Danio rerio Protein SCO1 homolog, mitochondrial (sco1)

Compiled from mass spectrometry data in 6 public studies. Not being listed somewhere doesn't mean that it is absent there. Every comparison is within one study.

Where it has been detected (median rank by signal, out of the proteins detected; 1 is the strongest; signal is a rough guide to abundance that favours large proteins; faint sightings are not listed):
- PAC2 cells  no. 1600 of 6400 (1 study)
- ventricle  no. 1500 of 5000 (1 study)
- embryo  no. 1900 of 5700 (2 studies, 1400 to 2300)
- atrium  no. 2000 of 5300 (1 study)
- sperm  no. 2000 of 4700 (1 study)
- larva  no. 3000 of 6000 (1 study)